**Escherichia coli pdxY, Pyridoxal kinase PdxY [P77150]**

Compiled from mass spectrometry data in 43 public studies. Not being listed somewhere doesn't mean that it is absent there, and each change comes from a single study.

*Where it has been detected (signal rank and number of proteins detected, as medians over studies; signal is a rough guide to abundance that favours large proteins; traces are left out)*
- cultured cells (Escherichia coli with Eggerthella lenta) | no. 540 of 1300 (1 study)
- cultured cells (Escherichia coli with Escherichia virus T7) | no. 850 of 2700 (1 study)
- cultured cells | no. 880 of 1900 (36 studies, middle half 690 to 1000)
- cultured cells (Escherichia coli with Escherichia phage hildybeyeler) | no. 1500 of 2400 (1 study)
- biofilm | no. 1500 of 2400 (1 study)

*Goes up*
- Escherichia coli K-12 MG1655 cells grown in Gutnick minimal medium and nitrogen-starved for 24 h; hfq deletion vs wild type: 3.1-fold (n=3)
- Escherichia coli K-12 MG1655 cultures; 5x rnpA49 amplification vs rnpA49 parent, both at 40 C: 2.5-fold (n=2)
- Escherichia coli BW25113 cells grown in M9 minimal medium; glucose plus casamino acids vs glucose only, wild type: 1.6-fold (n=3)
- Escherichia coli BW25113 cells grown in M9 minimal medium; glucose plus casamino acids vs glucose only, argR deletion: 1.8-fold (n=3)
- Escherichia coli cells grown in M9 minimal medium; glucose plus casamino acids vs glucose only, strain LY177: 1.7-fold (n=3)

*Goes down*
- Escherichia coli W3110 Δrha cells carrying a rhamnose-inducible expression vector, grown in LB; periplasmic hGH production (PhoA signal peptide) vs empty vector: quantified only in empty vector (n=3)
- extraintestinal pathogenic Escherichia coli strain UTI89 grown in LB to mid-log phase; miaA deletion vs wild type: 1.6-fold (n=3)
- Escherichia coli ATCC 25922 cultures in LB medium; recA deletion vs wild type, both treated with ciprofloxacin: 2.4-fold (n=6)
- Escherichia coli BLR(DE3) cells grown in Luria Bertani broth; stationary phase (22 h) vs exponential phase (3 h): 7.3-fold (n=5)

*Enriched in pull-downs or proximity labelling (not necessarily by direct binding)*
- probe-labelled Escherichia coli K-12 cells, avidin pull-down; probe A-PM-P2 10 µM vs DMSO: 11-fold (n=4)
- probe-labelled Escherichia coli K-12 cells, avidin pull-down; probe A-PM-P2 50 µM vs DMSO: 47-fold (n=4)
- pull-downs from Escherichia coli MG1655 lysate with immobilized DXPS-ABP 1 adducts; DXPS-ABP 1 adduct pull-down vs biotin control: 4.2-fold (n=3, technical repeats)